Proteins co-purifying with IFT140 A418P versus wild-type IFT140 in human HEK293 cells

Intraflagellar transport complex A (IFT-A) moves material from the tip of the primary cilium back to the cell body, and IFT140 is one of its core subunits. Patients with IFT140 missense mutations develop ciliopathies affecting the retina, skeleton and kidney. Here the tagged A418P disease variant and the wild-type protein were each stably expressed in HEK293 cells and pulled down with Strep-Tactin to capture their binding partners.

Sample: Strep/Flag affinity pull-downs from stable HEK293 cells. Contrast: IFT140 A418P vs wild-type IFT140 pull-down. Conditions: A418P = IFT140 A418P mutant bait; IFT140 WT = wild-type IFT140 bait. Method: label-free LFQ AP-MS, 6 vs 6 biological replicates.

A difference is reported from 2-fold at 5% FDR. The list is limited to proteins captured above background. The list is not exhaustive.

Of 2325 proteins tested, none was higher and 4 lower in “A418P” than in “IFT140 WT”.

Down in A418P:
Symbol	Protein	Fold change	Consistent replicates
WDR35	WD repeat-containing protein 35	17-fold	6/6
TTC21B	Tetratricopeptide repeat protein 21B	10-fold	6/6
IFT122	Intraflagellar transport protein 122 homolog	6.8-fold	6/6
WDR19	WD repeat-containing protein 19	6.1-fold	6/6

Four IFT-A subunits fall sharply with the A418P bait: WDR35, TTC21B, IFT122 and WDR19. WDR35 shows the largest drop. The pattern fits a substitution that disrupts the incorporation of IFT140 into the IFT-A complex.